Drosophila melanogaster Plp Pericentrin-like protein, isoform G

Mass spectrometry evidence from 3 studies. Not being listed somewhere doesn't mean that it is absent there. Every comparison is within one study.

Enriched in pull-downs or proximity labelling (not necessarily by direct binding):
streptavidin pull-downs of the detergent-insoluble fraction from Drosophila S2 cells | TurboID-Cmb vs control lacking Cmb | quantified only in TurboID-Cmb (n=3)
anti-GFP pull-downs from salivary glands of third instar Drosophila melanogaster larvae | MIM-Emerald pull-down vs yw control pull-down | 8.7-fold (n=4)

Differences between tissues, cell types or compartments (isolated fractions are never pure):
Drosophila melanogaster | jump muscle vs flight muscle | 2.2-fold lower (n=2)